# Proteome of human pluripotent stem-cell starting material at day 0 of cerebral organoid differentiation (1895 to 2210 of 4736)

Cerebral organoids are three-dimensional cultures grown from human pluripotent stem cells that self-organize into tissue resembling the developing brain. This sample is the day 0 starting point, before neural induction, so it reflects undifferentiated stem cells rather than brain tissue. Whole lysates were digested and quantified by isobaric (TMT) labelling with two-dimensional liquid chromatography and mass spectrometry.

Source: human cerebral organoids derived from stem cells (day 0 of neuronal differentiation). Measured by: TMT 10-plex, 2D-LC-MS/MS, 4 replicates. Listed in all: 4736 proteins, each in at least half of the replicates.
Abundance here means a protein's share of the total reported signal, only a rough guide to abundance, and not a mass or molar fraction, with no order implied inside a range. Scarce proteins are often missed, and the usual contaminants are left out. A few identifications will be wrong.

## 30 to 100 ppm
gene	accession	protein_name
ACAA1	P09110	3-ketoacyl-CoA thiolase, peroxisomal
ACAD8	Q9UKU7	Isobutyryl-CoA dehydrogenase, mitochondrial
ACBD5	A0A7I2V5E1	Acyl-CoA-binding domain-containing protein 5
ACP2	P11117	Lysosomal acid phosphatase
ACYP1	P07311	Acylphosphatase-1
AGL	P35573	Glycogen debranching enzyme
AKAP8	O43823	A-kinase anchor protein 8
AKT1	P31749	RAC-alpha serine/threonine-protein kinase
ALCAM	Q13740	CD166 antigen
AMPD2	Q01433	AMP deaminase 2
ANKFY1	Q9P2R3	Rabankyrin-5
ANO10	Q9NW15	Anoctamin-10
AP3B1	O00203	AP-3 complex subunit beta-1
AQR	O60306	RNA helicase aquarius
ARFGEF1/ARFGEF2	Q9Y6D6	Brefeldin A-inhibited guanine nucleotide-exchange protein 1
ARG2	P78540	Arginase-2, mitochondrial
ARHGEF2	Q92974	Rho guanine nucleotide exchange factor 2
ARL1	P40616	ADP-ribosylation factor-like protein 1
ARMC6	Q6NXE6	Armadillo repeat-containing protein 6
ARMC9	Q7Z3E5	LisH domain-containing protein ARMC9
ARSB	P15848	Arylsulfatase B
ATG3	Q9NT62	Ubiquitin-like-conjugating enzyme ATG3
ATP6V1D	Q9Y5K8	V-type proton ATPase subunit D
ATP6V1E1	P36543	V-type proton ATPase subunit E 1
ATP6V1H	Q9UI12	V-type proton ATPase subunit H
AUH	Q13825	Methylglutaconyl-CoA hydratase, mitochondrial
BACC1	Q8IXM2	BPTF-associated chromatin complex component 1
BOP1	Q14137	Ribosome biogenesis protein BOP1
BPNT1	O95861	3'(2'),5'-bisphosphate nucleotidase 1
BPTF	Q12830	Nucleosome-remodeling factor subunit BPTF
BRSK1	Q8TDC3	Serine/threonine-protein kinase BRSK1
BTBD17	A6NE02	BTB/POZ domain-containing protein 17
CADM4	Q8NFZ8	Cell adhesion molecule 4
CADPS	Q9ULU8	Calcium-dependent secretion activator 1
CAMK2B	Q13554	Calcium/calmodulin-dependent protein kinase type II subunit beta
CAPN5	O15484	Calpain-5
CARS2	Q9HA77	Probable cysteine--tRNA ligase, mitochondrial
CAT	P04040	Catalase
CBX8	Q9HC52	Chromobox protein homolog 8
CCDC124	Q96CT7	Coiled-coil domain-containing protein 124
CCNK	O75909	Cyclin-K
CD59	P13987	CD59 glycoprotein
CDC73	Q6P1J9	Parafibromin
CDCA7L	Q96GN5	Cell division cycle-associated 7-like protein
CELF2	O95319	CUGBP Elav-like family member 2
CENPC	Q03188	Centromere protein C
CEP170	Q5SW79	Centrosomal protein of 170 kDa
CLPB	Q9H078	Mitochondrial disaggregase
CLPX	O76031	ATP-dependent clpX-like chaperone, mitochondrial
CNPY4	Q8N129	Protein canopy homolog 4
CNTN2	Q02246	Contactin-2
COL18A1	P39060	Collagen alpha-1(XVIII) chain
COL6A1	P12109	Collagen alpha-1(VI) chain
COPS3	Q9UNS2	COP9 signalosome complex subunit 3
COTL1	Q14019	Coactosin-like protein
CPE	P16870	Carboxypeptidase E
CPOX	P36551	Oxygen-dependent coproporphyrinogen-III oxidase, mitochondrial
CPVL	Q9H3G5	Probable serine carboxypeptidase CPVL
CRAT	P43155	Carnitine O-acetyltransferase
CSK	P41240	Tyrosine-protein kinase CSK
CSTB	P04080	Cystatin-B
CSTF1	Q05048	Cleavage stimulation factor subunit 1
CTSA	P10619	Lysosomal protective protein
CTSB	P07858	Cathepsin B
CUL5	Q93034	Cullin-5
CYRIB	Q9NUQ9	CYFIP-related Rac1 interactor B
DAZAP1	Q96EP5	DAZ-associated protein 1
DDX20	Q9UHI6	Probable ATP-dependent RNA helicase DDX20
DDX42	Q86XP3	ATP-dependent RNA helicase DDX42
DDX52	Q9Y2R4	Probable ATP-dependent RNA helicase DDX52
DDX54	Q8TDD1	ATP-dependent RNA helicase DDX54
DENR	O43583	Density-regulated protein
DHFR	P00374	Dihydrofolate reductase
DHRS4/DHRS4L1	Q9BTZ2	Dehydrogenase/reductase SDR family member 4
DLGAP4	Q9Y2H0	Disks large-associated protein 4
DNAJC11	Q9NVH1	DnaJ homolog subfamily C member 11
DNTTIP2	Q5QJE6	Deoxynucleotidyltransferase terminal-interacting protein 2
DPY19L3	Q6ZPD9	Protein C-mannosyl-transferase DPY19L3
EDC3	Q96F86	Enhancer of mRNA-decapping protein 3
EFL1	Q7Z2Z2	Elongation factor-like GTPase 1
EHMT2	Q96KQ7	Histone-lysine N-methyltransferase EHMT2
EIF3K	Q9UBQ5	Eukaryotic translation initiation factor 3 subunit K
ELAVL4	P26378	ELAV-like protein 4
EPB41L3	Q9Y2J2	Band 4.1-like protein 3
ERLEC1	Q96DZ1	Endoplasmic reticulum lectin 1
ESYT2	A0FGR8	Extended synaptotagmin-2
EXOC1	Q9NV70	Exocyst complex component 1
EXOC2	Q96KP1	Exocyst complex component 2
EXOC5	O00471	Exocyst complex component 5
EXOC6B	Q9Y2D4	Exocyst complex component 6B
EXOSC7	Q15024	Exosome complex component RRP42
FAM169A	Q9Y6X4	Soluble lamin-associated protein of 75 kDa
FLNC	Q14315	Filamin-C
FMR1	Q06787	Fragile X messenger ribonucleoprotein 1
FSD1	Q9BTV5	Fibronectin type III and SPRY domain-containing protein 1
GADD45GIP1	Q8TAE8	Large ribosomal subunit protein mL64
GALC	P54803	Galactocerebrosidase
GAP43	P17677	Neuromodulin
GBF1	Q92538	Golgi-specific brefeldin A-resistance guanine nucleotide exchange factor 1
GCA	P28676	Grancalcin
GCC2	Q8IWJ2	GRIP and coiled-coil domain-containing protein 2
GIT1	Q9Y2X7	ARF GTPase-activating protein GIT1
GLOD4	F6TLX2	
GLUL	P15104	Glutamine synthetase
GNL2	Q13823	Nucleolar GTP-binding protein 2
GOLGA2	Q08379	Golgin subfamily A member 2
GPRIN1	Q7Z2K8	G protein-regulated inducer of neurite outgrowth 1
GRSF1	Q12849	G-rich sequence factor 1
GTF2E1	P29083	General transcription factor IIE subunit 1
GTF2F2	P13984	General transcription factor IIF subunit 2
GTF3C4	Q9UKN8	General transcription factor 3C polypeptide 4
GTPBP1	O00178	GTP-binding protein 1
GYG1	P46976	Glycogenin-1
GYS1	P13807	Glycogen [starch] synthase, muscle
HACL1	Q9UJ83	2-hydroxyacyl-CoA lyase 1
HARS2	P49590	Histidine--tRNA ligase, mitochondrial
HAT1	O14929	Histone acetyltransferase type B catalytic subunit
HDAC1	Q13547	Histone deacetylase 1
HDGFL2	Q7Z4V5	Hepatoma-derived growth factor-related protein 2
HEBP1	Q9NRV9	Heme-binding protein 1
HECTD4	Q9Y4D8	Probable E3 ubiquitin-protein ligase HECTD4
HIKESHI	Q53FT3	Protein Hikeshi
HIP1	O00291	Huntingtin-interacting protein 1
HPF1	Q9NWY4	Histone PARylation factor 1
HTRA1	Q92743	Serine protease HTRA1
IGFBP2	P18065	Insulin-like growth factor-binding protein 2
IQGAP2	Q13576	Ras GTPase-activating-like protein IQGAP2
IQSEC1	Q6DN90	IQ motif and SEC7 domain-containing protein 1
ISOC2	Q96AB3	Isochorismatase domain-containing protein 2
KAT7	O95251	Histone acetyltransferase KAT7
KDM3B	Q7LBC6	Lysine-specific demethylase 3B
KIDINS220	Q9ULH0	Kinase D-interacting substrate of 220 kDa
KLC2	Q9H0B6	Kinesin light chain 2
LASP1	Q14847	LIM and SH3 domain protein 1
LEMD2	Q8NC56	LEM domain-containing protein 2
LIPA	P38571	Lysosomal acid lipase/cholesteryl ester hydrolase
LSM14A	Q8ND56	Protein LSM14 homolog A
LSM14B	Q9BX40	Protein LSM14 homolog B
LSM3	P62310	U6 snRNA-associated Sm-like protein LSm3
LSM4	Q9Y4Z0	U6 snRNA-associated Sm-like protein LSm4
LYAR	Q9NX58	Cell growth-regulating nucleolar protein
LZIC	Q8WZA0	Protein LZIC
MAD1L1	Q9Y6D9	Mitotic spindle assembly checkpoint protein MAD1
MAK16	Q9BXY0	Protein MAK16 homolog
MAN2B1	O00754	Lysosomal alpha-mannosidase
MAPK3	P27361	Mitogen-activated protein kinase 3
MAPRE3	Q9UPY8	Microtubule-associated protein RP/EB family member 3
MBOAT7	Q96N66	Membrane-bound acylglycerophosphatidylinositol O-acyltransferase MBOAT7
MCMBP	Q9BTE3	Mini-chromosome maintenance complex-binding protein
MEST	Q5EB52	Mesoderm-specific transcript homolog protein
METAP2	P50579	Methionine aminopeptidase 2
MFF	Q9GZY8	Mitochondrial fission factor
MIA3	Q5JRA6	Transport and Golgi organization protein 1 homolog
MID1	O15344	E3 ubiquitin-protein ligase Midline-1
MIX23	Q4VC31	Protein MIX23
MMS19	Q96T76	MMS19 nucleotide excision repair protein homolog
MPHOSPH10	O00566	U3 small nucleolar ribonucleoprotein protein MPP10
MRPL1	Q9BYD6	Large ribosomal subunit protein uL1m
MRPL14	Q6P1L8	Large ribosomal subunit protein uL14m
MRPL24	Q96A35	Large ribosomal subunit protein uL24m
MRPL43	Q8N983	Large ribosomal subunit protein mL43
MRPL46	Q9H2W6	Large ribosomal subunit protein mL46
MRPL50	Q8N5N7	Large ribosomal subunit protein mL50
MRPS30	Q9NP92	Large ribosomal subunit protein mL65
MRPS34	P82930	Small ribosomal subunit protein mS34
MTAP	Q13126	S-methyl-5'-thioadenosine phosphorylase
MTARC2	Q969Z3	Mitochondrial amidoxime reducing component 2
MTHFD2	P13995	Bifunctional methylenetetrahydrofolate dehydrogenase/cyclohydrolase, mitochondrial
NAE1	Q13564	NEDD8-activating enzyme E1 regulatory subunit
NANS	Q9NR45	N-acetylneuraminate-9-phosphate synthase
NBEA	Q8NFP9	Neurobeachin
NCBP2	P52298	Nuclear cap-binding protein subunit 2
NCDN	Q9UBB6	Neurochondrin
NCSTN	Q92542	Nicastrin
NDUFA7	O95182	NADH dehydrogenase [ubiquinone] 1 alpha subcomplex subunit 7
NDUFAF2	Q8N183	NADH dehydrogenase [ubiquinone] 1 alpha subcomplex assembly factor 2
NDUFAF4	Q9P032	NADH dehydrogenase [ubiquinone] 1 alpha subcomplex assembly factor 4
NDUFAF7	Q7L592	Protein arginine methyltransferase NDUFAF7, mitochondrial
NDUFB1	O75438	NADH dehydrogenase [ubiquinone] 1 beta subcomplex subunit 1
NDUFB9	Q9Y6M9	NADH dehydrogenase [ubiquinone] 1 beta subcomplex subunit 9
NDUFS7	O75251	NADH dehydrogenase [ubiquinone] iron-sulfur protein 7, mitochondrial
NELFCD	Q8IXH7	Negative elongation factor C/D
NHP2	Q9NX24	H/ACA ribonucleoprotein complex subunit 2
NIPBL	Q6KC79	Nipped-B-like protein
NME4	O00746	Nucleoside diphosphate kinase, mitochondrial
NMT1	P30419	Glycylpeptide N-tetradecanoyltransferase 1
NOB1	Q9ULX3	RNA-binding protein NOB1
NOL9	Q5SY16	Polynucleotide 5'-hydroxyl-kinase NOL9
NOVA2	Q9UNW9	RNA-binding protein Nova-2
NPC1	O15118	NPC intracellular cholesterol transporter 1
NRDC	O43847	Nardilysin
NT5C2	P49902	Cytosolic purine 5'-nucleotidase
NUDT9	Q9BW91	ADP-ribose pyrophosphatase, mitochondrial
NUP153	P49790	Nuclear pore complex protein Nup153
ORC3	Q9UBD5	Origin recognition complex subunit 3
OXA1L	Q15070	Mitochondrial inner membrane protein OXA1L
PACS1	Q6VY07	Phosphofurin acidic cluster sorting protein 1
PDHX	O00330	Pyruvate dehydrogenase protein X component, mitochondrial
PDK3	Q15120	[Pyruvate dehydrogenase (acetyl-transferring)] kinase isozyme 3, mitochondrial
PDXDC1	Q6P996	Pyridoxal-dependent decarboxylase domain-containing protein 1
PFDN5	Q99471	Prefoldin subunit 5
PICALM	Q13492	Phosphatidylinositol-binding clathrin assembly protein
PKD1	P98161	Polycystin-1
PLAA	Q9Y263	Phospholipase A-2-activating protein
PLOD3	O60568	Multifunctional procollagen lysine hydroxylase and glycosyltransferase LH3
PLRG1	O43660	Pleiotropic regulator 1
POLD1	A0A087WYJ2	DNA polymerase
POLR2C	P19387	DNA-directed RNA polymerase II subunit RPB3
PPHLN1	Q8NEY8	Periphilin-1
PPIL1	Q9Y3C6	Peptidyl-prolyl cis-trans isomerase-like 1
PPIL3	Q9H2H8	Peptidyl-prolyl cis-trans isomerase-like 3
PPM1B	O75688	Protein phosphatase 1B
PPP1CB	P62140	Serine/threonine-protein phosphatase PP1-beta catalytic subunit
PPP1CC	P36873	Serine/threonine-protein phosphatase PP1-gamma catalytic subunit
PPP1R10	Q96QC0	Serine/threonine-protein phosphatase 1 regulatory subunit 10
PPP1R12A	O14974	Protein phosphatase 1 regulatory subunit 12A
PPP1R8	Q12972	Nuclear inhibitor of protein phosphatase 1
PRC1	O43663	Protein regulator of cytokinesis 1
PRKAG1	P54619	5'-AMP-activated protein kinase subunit gamma-1
PRPS2	P11908	Ribose-phosphate pyrophosphokinase 2
PSMB7	Q99436	Proteasome subunit beta type-7
PSME2	Q9UL46	Proteasome activator complex subunit 2
PSME3	P61289	Proteasome activator complex subunit 3
PTCD3	Q96EY7	Small ribosomal subunit protein mS39
PTN	P21246	Pleiotrophin
PTP4A2/PTP4A1	Q12974	Protein tyrosine phosphatase type IVA 2
PTPA	Q15257	Serine/threonine-protein phosphatase 2A activator
QRICH1	Q2TAL8	Transcriptional regulator QRICH1
RAB35	Q15286	Ras-related protein Rab-35
RAB5B	P61020	Ras-related protein Rab-5B
RAP2B	P61225	Ras-related protein Rap-2b
RBFOX2/RBFOX1	O43251	RNA binding protein fox-1 homolog 2
RBM10	P98175	RNA-binding protein 10
RBM15B	Q8NDT2	Putative RNA-binding protein 15B
RBM45	Q8IUH3	RNA-binding protein 45
RBM5	P52756	RNA-binding protein 5
RBMXL1	Q96E39	RNA binding motif protein, X-linked-like-1
RCL1	Q9Y2P8	RNA 3'-terminal phosphate cyclase-like protein
RFC3	P40938	Replication factor C subunit 3
RHEB	Q15382	GTP-binding protein Rheb
RIC8A	Q9NPQ8	Chaperone Ric-8A
RIF1	Q5UIP0	Telomere-associated protein RIF1
RMDN3	Q96TC7	Regulator of microtubule dynamics protein 3
RNF2	Q99496	E3 ubiquitin-protein ligase RING2
RPL7L1	Q6DKI1	Ribosomal protein uL30-like
RRAGC	Q9HB90	Ras-related GTP-binding protein C
RRS1	Q15050	Ribosome biogenesis regulatory protein homolog
SAP18	O00422	Histone deacetylase complex subunit SAP18
SARS2	Q9NP81	Serine--tRNA ligase, mitochondrial
SCAMP1	O15126	Secretory carrier-associated membrane protein 1
SCO1	O75880	Protein SCO1 homolog, mitochondrial
SDCBP	O00560	Syntenin-1
SDF4	Q9BRK5	45 kDa calcium-binding protein
SEC23IP	Q9Y6Y8	SEC23-interacting protein
SEC24C	P53992	Protein transport protein Sec24C
SELENOI	Q9C0D9	Ethanolaminephosphotransferase 1
SENP3	Q9H4L4	Sentrin-specific protease 3
SEPHS1	P49903	Selenide, water dikinase 1
SF3A2	Q15428	Splicing factor 3A subunit 2
SFXN3	Q9BWM7	Sideroflexin-3
SH3GLB2	Q9NR46	Endophilin-B2
SHROOM2	Q13796	Protein Shroom2
SKIC2	Q15477	Superkiller complex protein 2
SLC39A10	Q9ULF5	Zinc transporter ZIP10
SLC44A2	Q8IWA5	Choline transporter-like protein 2
SLC7A5	Q01650	Large neutral amino acids transporter small subunit 1
SMNDC1	O75940	Survival of motor neuron-related-splicing factor 30
SNCA	P37840	Alpha-synuclein
SNRPG/SNRPGP15	P62308	Small nuclear ribonucleoprotein G
SNX4	O95219	Sorting nexin-4
SPARC	P09486	SPARC
SQLE	Q14534	Squalene monooxygenase
SRSF2	Q01130	Serine/arginine-rich splicing factor 2
STAT3	P40763	Signal transducer and activator of transcription 3
SUMO2/SUMO4	P61956	Small ubiquitin-related modifier 2
TFG	A0A6Q8PFC4	Protein TFG
THOC3	Q96J01	THO complex subunit 3
THOC5	Q13769	THO complex subunit 5
THOP1	P52888	Thimet oligopeptidase
TIMM8B	Q9Y5J9	Mitochondrial import inner membrane translocase subunit Tim8 B
TLE1/TLE4/TLE2	Q04724	Transducin-like enhancer protein 1
TMA16	Q96EY4	Translation machinery-associated protein 16
TMED2	Q15363	Transmembrane emp24 domain-containing protein 2
TMEM126A	Q9H061	Transmembrane protein 126A
TMT1A	Q9H8H3	Thiol S-methyltransferase TMT1A
TMTC3	Q6ZXV5	Protein O-mannosyl-transferase TMTC3
TNPO2	O14787	Transportin-2
TPBG	Q13641	Trophoblast glycoprotein
TPX2	Q9ULW0	Targeting protein for Xklp2
TRIM24	O15164	Transcription intermediary factor 1-alpha
TTC1	Q99614	Tetratricopeptide repeat protein 1
TTYH3	Q9C0H2	Protein tweety homolog 3
TUBAL3	A6NHL2	Tubulin alpha chain-like 3
UBAP2L	Q14157	Ubiquitin-associated protein 2-like
UBXN7	O94888	UBX domain-containing protein 7
UFM1	P61960	Ubiquitin-fold modifier 1
UGGT2	Q9NYU1	UDP-glucose:glycoprotein glucosyltransferase 2
UNC119B	A6NIH7	Protein unc-119 homolog B
USP48	Q86UV5	Ubiquitin carboxyl-terminal hydrolase 48
UTP14A	Q9BVJ6	U3 small nucleolar RNA-associated protein 14 homolog A
VKORC1L1	Q8N0U8	Vitamin K epoxide reductase complex subunit 1-like protein 1
VPS25	Q9BRG1	Vacuolar protein-sorting-associated protein 25
VPS26A	O75436	Vacuolar protein sorting-associated protein 26A
WASL	O00401	Actin nucleation-promoting factor WASL
WDR44	Q5JSH3	WD repeat-containing protein 44
WDR77	Q9BQA1	Methylosome protein WDR77
WNT3	P56703	Proto-oncogene Wnt-3
XAB2	Q9HCS7	Pre-mRNA-splicing factor SYF1
XIRP2	A4UGR9	Xin actin-binding repeat-containing protein 2
YME1L1	Q96TA2	ATP-dependent zinc metalloprotease YME1L1
YTHDF1	Q9BYJ9	YTH domain-containing family protein 1
ZFHX4	Q86UP3	Zinc finger homeobox protein 4
ZMYM2	Q9UBW7	Zinc finger MYM-type protein 2
ZMYM3	Q14202	Zinc finger MYM-type protein 3
ZNF638	Q14966	Zinc finger protein 638
ZPR1	O75312	Zinc finger protein ZPR1